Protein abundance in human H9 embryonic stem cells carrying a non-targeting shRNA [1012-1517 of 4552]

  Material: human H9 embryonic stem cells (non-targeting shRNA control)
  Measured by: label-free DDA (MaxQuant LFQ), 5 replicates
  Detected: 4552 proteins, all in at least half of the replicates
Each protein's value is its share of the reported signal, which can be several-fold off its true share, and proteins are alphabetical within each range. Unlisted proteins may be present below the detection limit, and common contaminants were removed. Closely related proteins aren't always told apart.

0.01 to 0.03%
Beta-4 tubulin (A4UCU2); ABCF1 [Q8NE71]; ACADM [P11310]; ACSL3 [O95573]; ACSL4 [O60488]; ACTN1 [P12814]; ADNP [Q9H2P0]; ADRM1 [Q16186]; AFG3L2 [Q9Y4W6]; AGPS [O00116]; AK2 [P54819]; ALDH2 [P05091]; ALDH4A1 [P30038]; ANKRD17 [O75179]; ANLN [Q9NQW6]; ARFGEF1 [Q9Y6D6]; ARHGEF2 [Q92974]; ARID3B [Q8IVW6]; ARMC6 [Q6NXE6]; ARPC1B [O15143]; ARPC4 [P59998]; ARPC5 [O15511]; ASNS [P08243].
ATP5F1E/ATP5F1EP2 [P56381]; ATP5PD [O75947]; ATP6V1E1 [P36543]; peptidylprolyl isomerase (B2R8G6); BAG2 [O95816]; BCCIP [Q9P287]; BDH2 [Q9BUT1]; BLVRA [P53004]; BTF3L4 [Q96K17]; CALU [O43852]; CAPNS1 [P04632]; CARHSP1 [Q9Y2V2]; CARS1 [P49589]; CASP3 [P42574]; CD2AP [Q9Y5K6]; CDH1 [P12830]; CEBPZ [Q03701]; CEP43 [O95684]; CGN [Q9P2M7]; CHERP [Q8IWX8]; CHORDC1 [Q9UHD1]; CHTOP [Q9Y3Y2]; CIAPIN1 [Q6FI81].
CIP2A [Q8TCG1]; CLASP1 [Q7Z460]; CLNS1A [P54105]; COPS2 [P61201]; COX4I1 [P13073]; CPNE3 [O75131]; CPSF3 [Q9UKF6]; CSNK2A2 [P19784]; CSTF1 [Q05048]; CSTF3 [Q12996]; CUL1 [Q13616]; CUL3 [Q13618]; CUL4A [Q13619]; CYFIP1 [Q7L576]; CYP51A1 [Q16850]; DCTPP1 [Q9H773]; DDAH2 [O95865]; DDX27 [Q96GQ7]; DFFA [O00273]; DHX36 [Q9H2U1]; DNAJB1 [P25685]; DNMT1 [P26358]; DPPA4 [Q7L190].
DPYSL5 [Q9BPU6]; DSG2 [Q14126]; DYNC1I2 [Q13409]; DYNC1LI1 [Q9Y6G9]; EARS2 [Q5JPH6]; EBNA1BP2 [Q99848]; EEF1E1 [O43324]; EIF2A [Q9BY44]; EIF2AK2 [P19525]; EIF3M [Q7L2H7]; ELAC2 [Q9BQ52]; ELOB [Q15370]; EML4 [Q9HC35]; ENSA [O43768]; EP300 [Q09472]; EPCAM [P16422]; EPPK1 [P58107]; ERLIN2 [O94905]; ETFB [P38117]; EWSR1 [Q01844]; EXOSC4 [Q9NPD3]; FAM98B [Q52LJ0]; FBLN1 [B1AHL2].
FERMT2 [Q96AC1]; FKBP10 [Q96AY3]; FKBP1A [P62942]; FNBP1L [Q5T0N5]; GATD3 [P0DPI2]; GDI1 [P31150]; GEMIN5 [Q8TEQ6]; GET3 [O43681]; GGCT [O75223]; GLDC [P23378]; GMFB [P60983]; GPC4 [O75487]; GPS1 [Q13098]; GPX1 [P07203]; GRHPR [Q9UBQ7]; GRSF1 [Q12849]; GSTO1 [P78417]; GTF3C1 [Q12789]; GTPBP1 [O00178]; GTPBP4 [Q9BZE4]; H1-2 [P16403]; H2AC14/H2AC12/H2AJ/… [Q99878]; H2BC12/H2BC12L [O60814].
HECTD1 [Q9ULT8]; HIBCH [Q6NVY1]; HMGN1 [P05114]; HNRNPLL [Q8WVV9]; HNRPA3 [B4DDB6]; HOOK2 [Q96ED9]; UBE2L3/KRAS fusion protein (I1SRC5); IDE [P14735]; ILKAP [Q9H0C8]; IMPA1 [P29218]; IRGQ [Q8WZA9]; KDM3B [Q7LBC6]; KIF2C [Q99661]; KIF5C [O60282]; LAMP1 [P11279]; LLGL1 [Q15334]; LMNA [P02545]; LRP1 [Q07954]; LRRC59 [Q96AG4]; LSM12 [Q3MHD2]; LSM5 [Q9Y4Y9]; LUC7L [Q9NQ29]; LYPLA1 [O75608].
MAP4K4 [O95819]; MAPK1 [P28482]; ME2 [P23368]; MEX3D [Q86XN8]; MFGE8 [Q08431]; MPST [P25325]; MTPN [P58546]; MYEF2 [Q9P2K5]; MYO1B [O43795]; NAA10 [P41227]; NAE1 [Q13564]; NANS [Q9NR45]; NEDD8 [Q15843]; NMT1 [P30419]; NOC2L [Q9Y3T9]; NOL6 [Q9H6R4]; NOMO2/NOMO3 [Q5JPE7]; NSF [P46459]; NT5DC1 [Q5TFE4]; NUCKS1 [Q9H1E3]; NUDCD2 [Q8WVJ2]; NUP107 [P57740]; NUP133 [Q8WUM0].
NUP153 [P49790]; NUP214 [P35658]; OCIAD1 [Q9NX40]; OGDH [Q02218]; OGT [O15294]; OXCT1 [P55809]; P4HA1 [P13674]; PACSIN2 [Q9UNF0]; PAFAH1B1 [P43034]; PAK2 [Q13177]; PAWR [Q96IZ0]; PBDC1 [Q9BVG4]; PCK2 [Q16822]; PCM1 [Q15154]; PCMT1 [P22061]; PDS5A [Q29RF7]; PDXDC1 [Q6P996]; PFKL [P17858]; PGAM5 [Q96HS1]; PGM1 [P36871]; PGM3 [O95394]; PGP [A6NDG6]; PHF6 [Q8IWS0].
PIN1 [Q13526]; PLD3 [Q8IV08]; PLEKHA5 [Q9HAU0]; PMPCA [Q10713]; PMPCB [O75439]; PNP [P00491]; PNPT1 [Q8TCS8]; POGZ [Q7Z3K3]; POLA1 [P09884]; POLD1 [P28340]; POLDIP3 [Q9BY77]; POLR2E [P19388]; POLR2H [P52434]; PPM1B [O75688]; PPP1CB [P62140]; PRKAR2A [P13861]; PRPF31 [Q8WWY3]; PRPF4 [O43172]; PRPF40A [O75400]; PRPSAP2 [O60256]; PRRC2A [P48634]; PSMD10 [O75832]; PSMD8 [P48556].
PTK7 [Q13308]; PTPA [Q15257]; PUS7 [Q96PZ0]; PYCR2 [Q96C36]; QPRT [Q15274]; RAB10 [P61026]; RAB1B/RAB1C [Q9H0U4]; RAB2A [P61019]; RAB6A [P20340]; RAD23B [P54727]; RAVER1 [Q8IY67]; RBM12 [Q9NTZ6]; RBM8A [Q9Y5S9]; RCC1 [P18754]; RCN1 [Q15293]; RCN2 [Q14257]; RECQL [P46063]; RNPEP [Q9H4A4]; RNPS1 [Q15287]; RO60 [P10155]; ROCK1 [Q13464]; RPA2 [P15927]; RPA3 [P35244].
RPL36AL [Q969Q0]; RRP12 [Q5JTH9]; SALL4 [Q9UJQ4]; SARS2 [Q9NP81]; SART1 [O43290]; SCFD1 [Q8WVM8]; SCP2 [P22307]; SCRN1 [Q12765]; SEC13 [P55735]; SEC23A [Q15436]; SEC23IP [Q9Y6Y8]; SEPTIN10 [Q9P0V9]; SFRP1 [Q8N474]; SHPK [Q9UHJ6]; SMARCD1 [Q96GM5]; SMARCE1 [Q969G3]; SNRPE [P62304]; SNRPG/SNRPGP15 [P62308]; SNX12 [Q9UMY4]; SNX3 [O60493]; SNX5 [Q9Y5X3]; SPC24 [Q8NBT2]; SRI [P30626].
SRM [P19623]; SRP54 [P61011]; SRSF11 [Q05519]; SSR4 [P51571]; STAT1 [P42224]; STAU1 [O95793]; STRBP [Q96SI9]; SUCLA2 [Q9P2R7]; SUPT6H [Q7KZ85]; TBCE [Q15813]; THOP1 [P52888]; TIA1 [P31483]; TIAL1 [Q01085]; TIMM44 [O43615]; TMED10 [P49755]; TMOD3 [Q9NYL9]; TNPO3 [Q9Y5L0]; TOMM34 [Q15785]; TOMM70 [O94826]; TOP2A [P11388]; TPD52L2 [O43399]; TPM2 [P07951]; TRIM24 [O15164].
TRIP6 [Q15654]; TRMT112 [Q9UI30]; TSR1 [Q2NL82]; TUBA1C [Q9BQE3]; TUBB6 [Q9BUF5]; TXLNG [Q9NUQ3]; U2SURP [O15042]; UBA3 [Q8TBC4]; UBA6 [A0AVT1]; UBE2D3 [P61077]; UBE2I [P63279]; UBE2M [P61081]; UBE2V2 [Q15819]; UMPS [P11172]; UROD [P06132]; VDAC1 [P21796]; WDR43 [Q15061]; WWP2 [O00308]; XRCC1 [P18887]; YAP1 [P46937]; YBX1 [P67809]; YLPM1 [P49750]; YTHDC1 [Q96MU7].
YTHDF2 [Q9Y5A9]; YTHDF3 [Q7Z739]; ZC3H14 [Q6PJT7]; ZC3HAV1 [Q7Z2W4]; ZFR [B2RNR6]; ZW10 [O43264].

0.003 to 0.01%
AAMP [Q13685]; ACOT9 [Q9Y305]; AGL [P35573]; AGO2 [Q9UKV8]; AK1 [P00568]; AK4 [P27144]; AKR7A2 [O43488]; ALDH6A1 [Q02252]; ALPL [P05186]; ARFGAP2 [Q8N6H7]; ARGLU1 [Q9NWB6]; ARHGAP1 [Q07960]; ATP5PF [P18859]; ATP6V1G1 [O75348]; Kinesin-like protein (B0AZS5); BASP1 [P80723]; BCAS2 [O75934].
BRD4 [O60885]; BRIX1 [Q8TDN6]; BYSL [Q13895]; BZW2 [Q9Y6E2]; CCNB1 [P14635]; CDK11B/CDK11A [P21127]; CDV3 [Q9UKY7]; CENPV [Q7Z7K6]; CHAMP1 [Q96JM3]; CHMP1A [Q9HD42]; CHMP1B [Q7LBR1]; CIAO1 [O76071]; CLDN6 [P56747]; CNP [P09543]; COTL1 [Q14019]; CPNE1 [Q99829]; CROCC [Q5TZA2].
CUTA [O60888]; CWC15 [Q9P013]; CZIB [Q9NWV4]; DDX20 [Q9UHI6]; DECR1 [Q16698]; DHX29 [Q7Z478]; DLAT [P10515]; DNAJC9 [Q8WXX5]; DNMT3A [Q9Y6K1]; DPF2 [Q92785]; EHD1 [Q9H4M9]; EIF1B [O60739]; EIF3J [O75822]; ENOPH1 [Q9UHY7]; ERBB2 [P04626]; ESRP1 [Q6NXG1]; EXOSC10 [Q01780].
EXOSC2 [Q13868]; EXOSC5 [Q9NQT4]; EXOSC8 [Q96B26]; FABP3 [P05413]; FAR1 [Q8WVX9]; FBLIM1 [Q8WUP2]; FHL1 [Q13642]; FIP1L1 [Q6UN15]; FKBP5 [Q13451]; FLII [Q13045]; GFM1 [E5KND7]; GIT1 [Q9Y2X7]; GNL2 [Q13823]; GOLPH3 [Q9H4A6]; GPD2 [P43304]; GRB2 [P62993]; GRPEL1 [Q9HAV7].
GTF2F2 [P13984]; HEATR1 [Q9H583]; HELLS [Q9NRZ9]; HGS [O14964]; HIP1 [O00291]; HPRT1 [P00492]; HSPA14 [Q0VDF9]; HSPBP1 [Q9NZL4]; HTATSF1 [O43719]; IARS2 [Q9NSE4]; IDI1 [Q13907]; IK [Q13123]; IRF2BPL [Q9H1B7]; ITGA6 [P23229]; ITGB1 [P05556]; IVD [P26440]; KTN1 [Q86UP2].
KYAT3 [Q6YP21]; LGALS1 [P09382]; LIMA1 [Q9UHB6]; LSM3 [P62310]; LSM4 [Q9Y4Z0]; LSM7 [Q9UK45]; LSM8 [O95777]; MAD2L1 [Q13257]; MAGED4 [Q96JG8]; MAP1S [Q66K74]; MARCKS [P29966]; MAT2B [Q9NZL9]; MBD3 [O95983]; MCCC2 [Q9HCC0]; MCMBP [Q9BTE3]; MDK [P21741]; MIX23 [Q4VC31].
MKI67 [P46013]; MRE11 [P49959]; MRPL11 [Q9Y3B7]; MRPL15 [Q9P015]; MTA2 [O94776]; MYL1/MYL3 [P05976]; MYO6 [Q9UM54]; NAA50 [Q9GZZ1]; NACC1 [Q96RE7]; NCBP1 [Q09161]; NDUFA5 [Q16718]; NOB1 [Q9ULX3]; NOP16 [Q9Y3C1]; NPC2 [P61916]; NPLOC4 [Q8TAT6]; NRDC [O43847]; NTPCR [Q9BSD7].
NUDCD1 [Q96RS6]; NUFIP2 [Q7Z417]; NUP160 [Q12769]; NUP35 [Q8NFH5]; OPA1 [O60313]; P3H1 [Q32P28]; PALS2 [Q9NZW5]; PDCD10 [Q9BUL8]; PELO [Q9BRX2]; PHRF1 [Q9P1Y6]; PIK3C2A [O00443]; PIN4 [Q9Y237]; POU5F1 [Q01860]; PPID [Q08752]; PPIG [Q13427]; PPIL4 [Q8WUA2]; PPME1 [Q9Y570].
PPP2R5D [Q14738]; PPP4R2 [Q9NY27]; PPP6C [O00743]; PQBP1 [O60828]; PRDX4 [Q13162]; PRKCI [P41743]; PSPH [P78330]; PTPN11 [Q06124]; PWP1 [Q13610]; PYCR1 [P32322]; QDPR [P09417]; RAB14 [P61106]; RAB3GAP2 [Q9H2M9]; RAB5A [P20339]; RAD21 [O60216]; RAE1 [P78406]; RANBP3 [Q9H6Z4].
RFC3 [P40938]; RIPK1 [Q13546]; RNASEH2A [O75792]; RNF2 [Q99496]; RPL22L1 [Q6P5R6]; RTF1 [Q92541]; SAFB2 [Q14151]; SAR1A [Q9NR31]; SDCBP [O00560]; SEC24C [P53992]; SFXN1 [Q9H9B4]; SKIC8 [Q9GZS3]; SLC2A1 [P11166]; SMAP [O00193]; SMARCB1 [Q12824]; SPATS2L [Q9NUQ6]; SRSF4 [Q08170].
SUCLG1 [P53597]; SYMPK [Q92797]; TACC3 [Q9Y6A5]; TBL3 [Q12788]; TFRC [P02786]; THUMPD1 [Q9NXG2]; THYN1 [Q9P016]; TIMM8B [Q9Y5J9]; TLN2 [Q9Y4G6]; TPD52 [A5Y5A3]; TRIM33 [Q9UPN9]; TSNAX [Q99598]; TXLNA [P40222]; UBAP2 [Q5T6F2]; UQCRH [P07919]; USP11 [P51784]; VAPA [Q9P0L0].
VPS29 [Q9UBQ0]; VTA1 [Q9NP79]; WBP11 [Q9Y2W2]; WDR12 [Q9GZL7]; XPNPEP1 [Q9NQW7]; XRN1 [Q8IZH2]; ZC3H15 [Q8WU90]; ZC3H4 [Q9UPT8]; ZCCHC3 [Q9NUD5]; ZMYM3 [Q14202]; ZMYND8 [H7C4X9]; ZNF207 [O43670]; ZNF462 [Q96JM2]; ZNF638 [Q14966].